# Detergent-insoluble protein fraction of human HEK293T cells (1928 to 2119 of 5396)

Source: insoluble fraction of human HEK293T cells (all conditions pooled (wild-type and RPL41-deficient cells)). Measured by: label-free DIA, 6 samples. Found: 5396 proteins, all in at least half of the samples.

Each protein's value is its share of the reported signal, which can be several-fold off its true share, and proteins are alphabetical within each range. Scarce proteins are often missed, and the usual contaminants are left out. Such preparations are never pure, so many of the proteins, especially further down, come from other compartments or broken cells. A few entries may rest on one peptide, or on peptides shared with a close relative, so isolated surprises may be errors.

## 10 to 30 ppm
gene	protein_id	name	known_location
ACP1	P24666	Low molecular weight phosphotyrosine protein phosphatase	cytoplasm
ADSS2	P30520	Adenylosuccinate synthetase isozyme 2	cytoplasm and mitochondrion
AHSA1	O95433	Activator of 90 kDa heat shock protein ATPase homolog 1	cytoplasm and cytosol
AK3	Q9UIJ7	GTP:AMP phosphotransferase AK3, mitochondrial	mitochondrion
AKAP8L	Q9ULX6	A-kinase anchor protein 8-like	nucleus and pml body
ALDH5A1	P51649	Succinate-semialdehyde dehydrogenase, mitochondrial	mitochondrion
ANK3	Q12955	Ankyrin-3	cytoplasm and cytoskeleton
ANP32E	Q9BTT0	Acidic leucine-rich nuclear phosphoprotein 32 family member E	cytoplasm and nucleus
AP3D1	O14617	AP-3 complex subunit delta-1	cytoplasm and Golgi
APMAP	Q9HDC9	Adipocyte plasma membrane-associated protein	membrane
APRT	P07741	Adenine phosphoribosyltransferase	cytoplasm
ARL2	P36404	ADP-ribosylation factor-like protein 2	mitochondrion and cytoplasm
ATP5MG	O75964	ATP synthase F(0) complex subunit g, mitochondrial	mitochondrion
BCS1L	Q9Y276	Mitochondrial chaperone BCS1	mitochondrion
BRCA1	P38398	Breast cancer type 1 susceptibility protein	nucleus and chromosome
CCDC8	Q9H0W5	Coiled-coil domain-containing protein 8	cytoplasm and cytoskeleton
CCDC9	Q9Y3X0	Coiled-coil domain-containing protein 9	
CCP110	O43303	Centriolar coiled-coil protein of 110 kDa	cytoplasm and cytoskeleton
CDC45	O75419	Cell division control protein 45 homolog	nucleus and chromosome
CDK4	P11802	Cyclin-dependent kinase 4	cytoplasm and nucleus
CEP128	Q6ZU80	Centrosomal protein of 128 kDa	cytoplasm and cytoskeleton
CIBAR1	A1XBS5	CBY1-interacting BAR domain-containing protein 1	cytoplasm and cytoskeleton
CISD1	Q9NZ45	CDGSH iron-sulfur domain-containing protein 1	mitochondrion
CLUH	O75153	Clustered mitochondria protein homolog	cytoplasm and cytoplasmic granule
CNOT3	O75175	CCR4-NOT transcription complex subunit 3	cytoplasm and nucleus
COMT	P21964	Catechol O-methyltransferase	cytoplasm and cell membrane
COX5B	P10606	Cytochrome c oxidase subunit 5B, mitochondrial	mitochondrion
CPOX	P36551	Oxygen-dependent coproporphyrinogen-III oxidase, mitochondrial	mitochondrion
CSNK1G3	Q9Y6M4	Casein kinase I isoform gamma-3	cytoplasm
CSTB	P04080	Cystatin-B	cytoplasm and nucleus
CWC27	Q6UX04	Spliceosome-associated protein CWC27 homolog	nucleus
DAZAP1	Q96EP5	DAZ-associated protein 1	cytoplasm and nucleus
DCTN1	Q14203	Dynactin subunit 1	cytoplasm and cytoskeleton
DCTN2	Q13561	Dynactin subunit 2	cytoplasm and cytoskeleton
DDRGK1	Q96HY6	DDRGK domain-containing protein 1	endoplasmic reticulum
DLST	P36957	Dihydrolipoyllysine-residue succinyltransferase component of 2-oxoglutarate dehydrogenase complex, mitochondrial	mitochondrion and nucleus
DNAJC3	Q13217	DnaJ homolog subfamily C member 3	endoplasmic reticulum
DNMT1	P26358	DNA (cytosine-5)-methyltransferase 1	nucleus
DRG2	P55039	Developmentally-regulated GTP-binding protein 2	nucleus and cytoplasm
EBAG9	O00559	Receptor-binding cancer antigen expressed on SiSo cells	Golgi
ECPAS	Q5VYK3	Proteasome adapter and scaffold protein ECM29	endoplasmic reticulum and endosome
EDC3	Q96F86	Enhancer of mRNA-decapping protein 3	cytoplasm and p-body
EIF2B1	Q14232	Translation initiation factor eIF2B subunit alpha	cytoplasm and cytosol
EIF2S2	P20042	Eukaryotic translation initiation factor 2 subunit 2	cytoplasm and cytosol
ELAVL2	Q12926	ELAV-like protein 2	
ENAH	Q8N8S7	Protein enabled homolog	cytoplasm and cytoskeleton
FARP1	Q9Y4F1	FERM, ARHGEF and pleckstrin domain-containing protein 1	cell membrane and synapse
FKBP2	P26885	Peptidyl-prolyl cis-trans isomerase FKBP2	endoplasmic reticulum
FRG1	Q14331	Protein FRG1	nucleus and cajal body
FSCN1	Q16658	Fascin	cytoplasm and cytosol
G6PD	P11413	Glucose-6-phosphate 1-dehydrogenase	cytoplasm and cytosol
GEMIN5	Q8TEQ6	Gem-associated protein 5	nucleus and nucleoplasm
GLDC	P23378	Glycine dehydrogenase (decarboxylating), mitochondrial	mitochondrion
GNAI3	P08754	Guanine nucleotide-binding protein G(i) subunit alpha-3	cytoplasm and cell membrane
GOLIM4	O00461	Golgi integral membrane protein 4	Golgi and endosome membrane
GPN3	Q9UHW5	GPN-loop GTPase 3	
GSTK1	Q9Y2Q3	Glutathione S-transferase kappa 1	peroxisome
GTF2F2	P13984	General transcription factor IIF subunit 2	nucleus
GTF3C2	Q8WUA4	General transcription factor 3C polypeptide 2	nucleus
GTPBP10	A4D1E9	GTP-binding protein 10	nucleus and nucleolus
HERC2	O95714	E3 ubiquitin-protein ligase HERC2	cytoplasm and cytoskeleton
HM13	Q8TCT9	Signal peptide peptidase	endoplasmic reticulum and membrane
HMGB2	P26583	High mobility group protein B2	nucleus and chromosome
ILVBL	A1L0T0	2-hydroxyacyl-CoA lyase 2	endoplasmic reticulum
IMPDH1	P20839	Inosine-5'-monophosphate dehydrogenase 1	cytoplasm and nucleus
IQCB1	Q15051	IQ calmodulin-binding motif-containing protein 1	cytoplasm and cytoskeleton
IQGAP3	Q86VI3	Ras GTPase-activating-like protein IQGAP3	
IQSEC1	Q6DN90	IQ motif and SEC7 domain-containing protein 1	cytoplasm and nucleus
ITM2C	Q9NQX7	Integral membrane protein 2C	lysosome and cell membrane
ITPRID2	P28290	Protein ITPRID2	cytoplasm
IVD	P26440	Isovaleryl-CoA dehydrogenase, mitochondrial	mitochondrion
KDM5A	P29375	Lysine-specific demethylase 5A	nucleus and nucleolus
KDM5B	Q9UGL1	Lysine-specific demethylase 5B	nucleus
KIFBP	Q96EK5	KIF-binding protein	cytoplasm and cytoskeleton
LACTB	P83111	Serine beta-lactamase-like protein LACTB, mitochondrial	mitochondrion
LY6D	Q14210	Lymphocyte antigen 6D	cell membrane
LYPLAL1	Q5VWZ2	Lysophospholipase-like protein 1	cytoplasm and cytosol
LYRM7	Q5U5X0	Complex III assembly factor LYRM7	mitochondrion
MAGED1	Q9Y5V3	Melanoma-associated antigen D1	cytoplasm and cell membrane
MAGT1	Q9H0U3	Dolichyl-diphosphooligosaccharide--protein glycosyltransferase subunit MAGT1	cell membrane and endoplasmic reticulum
MAP4K4	O95819	Mitogen-activated protein kinase kinase kinase kinase 4	cytoplasm
MARCKS	P29966	Myristoylated alanine-rich C-kinase substrate	cell membrane and cytoplasm
MCM9	Q9NXL9	DNA helicase MCM9	nucleus and chromosome
MORF4L2	Q15014	Mortality factor 4-like protein 2	nucleus
MOXD1	Q6UVY6	DBH-like monooxygenase protein 1	endoplasmic reticulum
MPDZ	O75970	Multiple PDZ domain protein	cell membrane and apical cell membrane
MRPL4	Q9BYD3	Large ribosomal subunit protein uL4m	mitochondrion
MRPS34	P82930	Small ribosomal subunit protein mS34	mitochondrion
MT-CO2	P00403	Cytochrome c oxidase subunit 2	mitochondrion
MTA1	Q13330	Metastasis-associated protein MTA1	nucleus and cytoplasm
MTCH1	Q9NZJ7	Mitochondrial carrier homolog 1	mitochondrion
NAP1L4	Q99733	Nucleosome assembly protein 1-like 4	nucleus and cytoplasm
NCCRP1	Q6ZVX7	F-box only protein 50	cytoplasm
NCLN	Q969V3	BOS complex subunit NCLN	endoplasmic reticulum
NDUFA4	O00483	Cytochrome c oxidase subunit NDUFA4	mitochondrion
NDUFA5	Q16718	NADH dehydrogenase [ubiquinone] 1 alpha subcomplex subunit 5	mitochondrion
NDUFAF4	Q9P032	NADH dehydrogenase [ubiquinone] 1 alpha subcomplex assembly factor 4	mitochondrion and membrane
NET1	Q7Z628	Neuroepithelial cell-transforming gene 1 protein	cytoplasm and nucleus
NHLRC2	Q8NBF2	NHL repeat-containing protein 2	cytoplasm and cytosol
NISCH	Q9Y2I1	Nischarin	cell membrane and cytoplasm
NOM1	Q5C9Z4	Nucleolar MIF4G domain-containing protein 1	nucleus and nucleolus
NPAT	Q14207	Protein NPAT	nucleus and cajal body
NSMCE3	Q96MG7	Non-structural maintenance of chromosomes element 3 homolog	cytoplasm and nucleus
NSUN5	Q96P11	28S rRNA (cytosine-C(5))-methyltransferase	nucleus and nucleolus
NUDT21	O43809	Cleavage and polyadenylation specificity factor subunit 5	nucleus and cytoplasm
NUP35	Q8NFH5	Nucleoporin NUP35	nucleus and nuclear pore complex
OCIAD1	Q9NX40	OCIA domain-containing protein 1	endosome
OCRL	Q01968	Inositol polyphosphate 5-phosphatase OCRL	cytoplasmic vesicle and phagosome membrane
ORC1	Q13415	Origin recognition complex subunit 1	nucleus
ORC5	O43913	Origin recognition complex subunit 5	nucleus and chromosome
PAK2	Q13177	Serine/threonine-protein kinase PAK 2	cytoplasm and nucleus
PDIA5	Q14554	Protein disulfide-isomerase A5	endoplasmic reticulum
PDLIM1	O00151	PDZ and LIM domain protein 1	cytoplasm and cytoskeleton
PDPR	Q8NCN5	Pyruvate dehydrogenase phosphatase regulatory subunit, mitochondrial	mitochondrion
PGD	P52209	6-phosphogluconate dehydrogenase, decarboxylating	cytoplasm
PHRF1	Q9P1Y6	PHD and RING finger domain-containing protein 1	
PIK3R2	O00459	Phosphatidylinositol 3-kinase regulatory subunit beta	
PIMREG	Q9BSJ6	Protein PIMREG	nucleus and nucleolus
PLAA	Q9Y263	Phospholipase A-2-activating protein	nucleus and cytoplasm
PLD3	Q8IV08	5'-3' exonuclease PLD3	endoplasmic reticulum and lysosome
PML	P29590	Protein PML	nucleus and nucleoplasm
POFUT1	Q9H488	GDP-fucose protein O-fucosyltransferase 1	endoplasmic reticulum
POLR3A	O14802	DNA-directed RNA polymerase III subunit RPC1	nucleus and cytoplasm
POR	P16435	NADPH--cytochrome P450 reductase	endoplasmic reticulum
PPFIA1	Q13136	Liprin-alpha-1	cytoplasm and cell cortex
PPP2CB/PPP2CA	P62714	Serine/threonine-protein phosphatase 2A catalytic subunit beta isoform	cytoplasm and nucleus
PPP2R5D	Q14738	Serine/threonine-protein phosphatase 2A 56 kDa regulatory subunit delta isoform	cytoplasm and nucleus
PRIM1	P49642	DNA primase small subunit	
PRR3	P79522	Proline-rich protein 3	
PSMD3	O43242	26S proteasome non-ATPase regulatory subunit 3	
PSMD4	P55036	26S proteasome non-ATPase regulatory subunit 4	
PTBP2	Q9UKA9	Polypyrimidine tract-binding protein 2	nucleus
PUS1	Q9Y606	Pseudouridylate synthase 1 homolog	mitochondrion and nucleus
PWWP2A	Q96N64	PWWP domain-containing protein 2A	nucleus
QKI	Q96PU8	KH domain-containing RNA-binding protein QKI	nucleus and cytoplasm
RAB13	P51153	Ras-related protein Rab-13	cell membrane and cytoplasmic vesicle membrane
RAP1A	P62834	Ras-related protein Rap-1A	cell membrane and cytoplasm
RBM12	Q9NTZ6	RNA-binding protein 12	nucleus
RBMS2	Q15434	RNA-binding motif, single-stranded-interacting protein 2	nucleus
RECQL	P46063	ATP-dependent DNA helicase Q1	nucleus
RPS26	P62854	Small ribosomal subunit protein eS26	cytoplasm and cytosol
SAMHD1	Q9Y3Z3	Deoxynucleoside triphosphate triphosphohydrolase SAMHD1	nucleus and chromosome
SASS6	Q6UVJ0	Spindle assembly abnormal protein 6 homolog	cytoplasm and cytoskeleton
SCAF4	O95104	SR-related and CTD-associated factor 4	nucleus
SCAPER	Q9BY12	S phase cyclin A-associated protein in the endoplasmic reticulum	endoplasmic reticulum and nucleus
SDR39U1	Q9NRG7	Epimerase family protein SDR39U1	
SEC23IP	Q9Y6Y8	SEC23-interacting protein	cytoplasmic vesicle and copii-coated vesicle membrane
SFXN4	Q6P4A7	Sideroflexin-4	mitochondrion
SGO1	Q5FBB7	Shugoshin 1	nucleus and chromosome
SIN3A	Q96ST3	Paired amphipathic helix protein Sin3a	nucleus and nucleolus
SLC12A2	P55011	Solute carrier family 12 member 2	basolateral cell membrane
SLC25A22	Q9H936	Mitochondrial glutamate carrier 1	mitochondrion
SLC3A2	P08195	Amino acid transporter heavy chain SLC3A2	apical cell membrane and cell membrane
SMARCC1	Q92922	SWI/SNF complex subunit SMARCC1	nucleus and cytoplasm
SMARCD1	Q96GM5	SWI/SNF-related matrix-associated actin-dependent regulator of chromatin subfamily D member 1	nucleus
SNX3	O60493	Sorting nexin-3	early endosome and cytoplasmic vesicle
SQSTM1	Q13501	Sequestosome-1	cytoplasmic vesicle and autophagosome
SRCAP	Q6ZRS2	Helicase SRCAP	nucleus
STAG1	Q8WVM7	Cohesin subunit SA-1	nucleus and chromosome
TAF6L	Q9Y6J9	TAF6-like RNA polymerase II p300/CBP-associated factor-associated factor 65 kDa subunit 6L	nucleus
TCERG1	O14776	Transcription elongation regulator 1	nucleus
TDRD3	Q9H7E2	Tudor domain-containing protein 3	cytoplasm and nucleus
TIMELESS	Q9UNS1	Protein timeless homolog	nucleus and chromosome
TKT	P29401	Transketolase	
TMEM263	Q8WUH6	Transmembrane protein 263	membrane
TMEM33	P57088	Transmembrane protein 33	endoplasmic reticulum and melanosome
TMEM65	Q6PI78	Transmembrane protein 65	cell membrane and mitochondrion
TMEM97	Q5BJF2	Sigma intracellular receptor 2	rough endoplasmic reticulum membrane and nucleus
TMX1	Q9H3N1	Thioredoxin-related transmembrane protein 1	endoplasmic reticulum and mitochondrion
TOR1AIP1	Q5JTV8	Torsin-1A-interacting protein 1	nucleus
TPM3	P06753	Tropomyosin alpha-3 chain	cytoplasm and cytoskeleton
TRAIP	Q9BWF2	E3 ubiquitin-protein ligase TRAIP	nucleus and nucleoplasm
TRIM24	O15164	Transcription intermediary factor 1-alpha	nucleus and cytoplasm
TRIM26	Q12899	Tripartite motif-containing protein 26	cytoplasm and nucleus
TRMT6	Q9UJA5	tRNA (adenine(58)-N(1))-methyltransferase non-catalytic subunit TRM6	nucleus
TSN	Q15631	Translin	cytoplasm and nucleus
TUBGCP2	Q9BSJ2	Gamma-tubulin complex component 2	cytoplasm and cytoskeleton
TXNDC17	Q9BRA2	Thioredoxin domain-containing protein 17	cytoplasm
UCHL3	P15374	Ubiquitin carboxyl-terminal hydrolase isozyme L3	cytoplasm
UNC119B	A6NIH7	Protein unc-119 homolog B	cell projection and cilium
VARS2	Q5ST30	Valine--tRNA ligase, mitochondrial	mitochondrion
VWA8	A3KMH1	von Willebrand factor A domain-containing protein 8	mitochondrion and peroxisome
XPOT	O43592	Exportin-T	nucleus and cytoplasm
YEATS4	O95619	YEATS domain-containing protein 4	nucleus
ZBTB10	Q96DT7	Zinc finger and BTB domain-containing protein 10	nucleus
ZC3H15	Q8WU90	Zinc finger CCCH domain-containing protein 15	cytoplasm and nucleus
ZGPAT	Q8N5A5	Zinc finger CCCH-type with G patch domain-containing protein	nucleus
ZNF207	O43670	BUB3-interacting and GLEBS motif-containing protein ZNF207	nucleus and chromosome
ZNF598	Q86UK7	E3 ubiquitin-protein ligase ZNF598	cytoplasm and cytosol
ZNF622	Q969S3	Cytoplasmic 60S subunit biogenesis factor ZNF622	cytoplasm and nucleus
ZNF629	Q9UEG4	Zinc finger protein 629	nucleus
ZNF687	Q8N1G0	Zinc finger protein 687	cytoplasm and nucleus